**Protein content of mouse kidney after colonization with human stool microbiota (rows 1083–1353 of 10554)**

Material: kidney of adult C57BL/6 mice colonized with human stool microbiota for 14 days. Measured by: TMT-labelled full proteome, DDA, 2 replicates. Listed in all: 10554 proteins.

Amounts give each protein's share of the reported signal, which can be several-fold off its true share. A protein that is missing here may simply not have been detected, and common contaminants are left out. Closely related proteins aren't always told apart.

  Hars1  150 ppm
  Hsd17b8  150 ppm
  Acsl5  150 ppm
  Galm  150 ppm
  Rack1  150 ppm
  Caprin1  150 ppm
  Xpo1  150 ppm
  Nfs1  150 ppm
  Erc1  150 ppm
  Dnpep  150 ppm
  Psmc4  150 ppm
  Safb  150 ppm
  Psap  150 ppm
  Atic  150 ppm
  Hebp1  150 ppm
  Glo1  150 ppm
  G6pc1  150 ppm
  Fth1  150 ppm
  Bckdha  150 ppm
  Rps15  150 ppm
  Septin9  140 ppm
  Ndufb2  140 ppm
  Hao2  140 ppm
  Tpm3  140 ppm
  Slc22a1  140 ppm
  Parva  140 ppm
  Hnrnpl  140 ppm
  Arhgef12  140 ppm
  Srp72  140 ppm
  Ehd2  140 ppm
  Ctbp1  140 ppm
  Shmt1  140 ppm
  Psmd12  140 ppm
  Mtpn  140 ppm
  Sec16a  140 ppm
  Cdc37  140 ppm
  Cse1l  140 ppm
  Sf3b3  140 ppm
  Vill  140 ppm
  M6pr  140 ppm
  Abcf1  140 ppm
  Akr1b10  140 ppm
  Hdac6  140 ppm
  Prelp  140 ppm
  Prps1  140 ppm
  Eif4h  140 ppm
  Ptges2  140 ppm
  Mtx1  140 ppm
  Ddx46  140 ppm
  Lbr  140 ppm
  Cp  140 ppm
  Ptms  140 ppm
  Ybx1  140 ppm
  Capza2  140 ppm
  Pdzk1ip1  140 ppm
  Sec23ip  140 ppm
  Sf3b1  140 ppm
  Rps20  140 ppm
  Plxnb2  140 ppm
  Atox1  140 ppm
  Sorbs2  140 ppm
  Atl3  140 ppm
  Emc1  140 ppm
  Rps15a  140 ppm
  Trim28  140 ppm
  Btf3l4  140 ppm
  Tfg  140 ppm
  Eif4g3  140 ppm
  Hip1r  140 ppm
  Vwa5a  140 ppm
  Slc12a7  140 ppm
  Slk  140 ppm
  Mgam  140 ppm
  Mecp2  140 ppm
  Slc25a15  140 ppm
  Nherf2  140 ppm
  Cpox  140 ppm
  Fermt2  140 ppm
  Cisd3  140 ppm
  Hmga1  140 ppm
  Reep5  140 ppm
  Rpl5  140 ppm
  Echdc1  140 ppm
  Psma6  140 ppm
  Ilf3  140 ppm
  Ptpn23  140 ppm
  Dnm2  140 ppm
  Elob  140 ppm
  Dlg4  140 ppm
  Arhgap18  140 ppm
  Eci3  140 ppm
  Cdh1  130 ppm
  Kif21a  130 ppm
  Picalm  130 ppm
  Snx3  130 ppm
  Gclc  130 ppm
  Rps21  130 ppm
  Preb  130 ppm
  Edf1  130 ppm
  Ppp1r7  130 ppm
  Tpp2  130 ppm
  Gbe1  130 ppm
  Lin7c  130 ppm
  Igf2r  130 ppm
  Psmd4  130 ppm
  Mat2a  130 ppm
  Skt  130 ppm
  Gstt2  130 ppm
  Gmps  130 ppm
  Mybbp1a  130 ppm
  Cnot1  130 ppm
  Ppl  130 ppm
  Slc13a3  130 ppm
  Pdlim5  130 ppm
  Naxe  130 ppm
  Stk24  130 ppm
  Hnrnpd  130 ppm
  Snrnp70  130 ppm
  Baiap2  130 ppm
  Snx1  130 ppm
  Ush1c  130 ppm
  Dmxl2  130 ppm
  Rpl14  130 ppm
  Pvalb  130 ppm
  Actr2  130 ppm
  Mtor  130 ppm
  Cpq  130 ppm
  Rpl37a  130 ppm
  Abce1  130 ppm
  Ndufa12  130 ppm
  Ipo5  130 ppm
  Tjp2  130 ppm
  Tpp1  130 ppm
  Atp6v1b1  130 ppm
  Ndufs4  130 ppm
  Vsnl1  130 ppm
  Rab18  130 ppm
  Gnpda1  130 ppm
  Myo1b  130 ppm
  Srsf2  130 ppm
  Sod3  130 ppm
  Hsdl2  130 ppm
  Dnm3  130 ppm
  Atxn10  130 ppm
  Bcam  130 ppm
  Sugt1  130 ppm
  Pitpna  130 ppm
  Dhx15  130 ppm
  Ube2n  130 ppm
  Xdh  130 ppm
  Septin6  130 ppm
  Gstt3  130 ppm
  Ndufaf2  130 ppm
  Ca12  130 ppm
  Gvin1  130 ppm
  Hook3  130 ppm
  Susd2  130 ppm
  Eps15l1  130 ppm
  Sephs2  130 ppm
  Tmed4  130 ppm
  Acss3  130 ppm
  Ahsg  130 ppm
  Plekha7  130 ppm
  Rdh14  130 ppm
  Retsat  130 ppm
  Usp24  130 ppm
  Zyx  130 ppm
  Acad12  130 ppm
  mt-Nd2  130 ppm
  Clmn  130 ppm
  Sbds  120 ppm
  Ubap2l  120 ppm
  Plvap  120 ppm
  Pdxdc1  120 ppm
  Plaa  120 ppm
  Xpnpep1  120 ppm
  Tmsb4x  120 ppm
  Gimap4  120 ppm
  Nmt1  120 ppm
  Cul1  120 ppm
  Mvp  120 ppm
  Agpat3  120 ppm
  Pgls  120 ppm
  Col12a1  120 ppm
  Metap2  120 ppm
  Fggy  120 ppm
  Eif5  120 ppm
  Tm9sf2  120 ppm
  H1-1  120 ppm
  Hnrnph1  120 ppm
  Pex1  120 ppm
  Fis1  120 ppm
  Chchd6  120 ppm
  Fkbp15  120 ppm
  Krt19  120 ppm
  G3bp1  120 ppm
  Mapre3  120 ppm
  Plin1  120 ppm
  Khdrbs1  120 ppm
  Ube2v1  120 ppm
  Mprip  120 ppm
  Dmtn  120 ppm
  Fbl  120 ppm
  Patj  120 ppm
  Ociad1  120 ppm
  Gcnt1  120 ppm
  Dock1  120 ppm
  Cfb  120 ppm
  Nedd4  120 ppm
  Snx5  120 ppm
  Psma5  120 ppm
  Rab7a  120 ppm
  Iah1  120 ppm
  Gprin1  120 ppm
  Dhx30  120 ppm
  Ppid  120 ppm
  Lgmn  120 ppm
  Rufy3  120 ppm
  Arfgef1  120 ppm
  Palm  120 ppm
  Lcp1  120 ppm
  Arpc5  120 ppm
  Ppp1r21  120 ppm
  Stxbp3  120 ppm
  Tars1  120 ppm
  Ccar2  120 ppm
  Dhx29  120 ppm
  Dnajc19  120 ppm
  Nadk2  120 ppm
  Ptpn11  120 ppm
  Itsn1  120 ppm
  Atxn2  120 ppm
  Rbm14  120 ppm
  Glrx5  120 ppm
  Aldh1b1  120 ppm
  Uaca  120 ppm
  Qprt  120 ppm
  Prkaca  120 ppm
  Pfas  120 ppm
  Sorbs1  120 ppm
  Aspa  120 ppm
  Vat1  120 ppm
  Atp6v1f  120 ppm
  Rnpep  120 ppm
  Nucks1  120 ppm
  Phldb2  120 ppm
  Lyz1  120 ppm
  Plekha6  120 ppm
  Raly  120 ppm
  Gcc2  120 ppm
  P33monox  120 ppm
  Ptcd3  120 ppm
  Coro1a  120 ppm
  Farp1  120 ppm
  Scpep1  120 ppm
  Hspa12a  120 ppm
  Magt1  120 ppm
  Atp2b4  120 ppm
  Bag6  120 ppm
  Nln  120 ppm
  Rps24  120 ppm
  Washc2  120 ppm
  Macroh2a2  120 ppm
  Dnajc3  120 ppm
  Lama1  120 ppm
  Tmem33  120 ppm
  Myof  120 ppm
  Lama2  120 ppm
  Lonp2  110 ppm
  Stt3b  110 ppm
  Pygm  110 ppm